== LOC542747 – Eukaryotic translation initiation factor 3 subunit A in Zea mays ==

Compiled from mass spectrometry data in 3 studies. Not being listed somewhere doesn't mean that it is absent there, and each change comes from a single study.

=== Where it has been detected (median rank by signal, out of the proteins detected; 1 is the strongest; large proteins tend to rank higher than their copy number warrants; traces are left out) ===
- root | #490 of 3100 (2 studies, 450 to 530)

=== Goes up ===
- leaves of popcorn maize seedlings of the osmotic-tolerant inbred line 1824-2; PEG osmotic stress vs control in tolerant line: 1.8-fold (n=3)
- leaves of popcorn maize seedlings of the osmotic-sensitive inbred line 1877-3; PEG osmotic stress vs control in sensitive line: 2-fold (n=3)